# PSMG4 (Proteasome assembly chaperone 4), Chlorocebus sabaeus [A0A0D9R4I2]

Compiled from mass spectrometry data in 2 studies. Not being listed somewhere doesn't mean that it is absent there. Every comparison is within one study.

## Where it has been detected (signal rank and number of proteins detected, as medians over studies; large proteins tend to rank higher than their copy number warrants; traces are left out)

- Vero E6 cells (Chlorocebus sabaeus with Severe acute respiratory syndrome coronavirus 2): no. 3900 of 6100 (1 study)
- Vero E6 cells: no. 4300 of 6100 (1 study)
- COS-7 cells: no. 4900 of 7900 (1 study)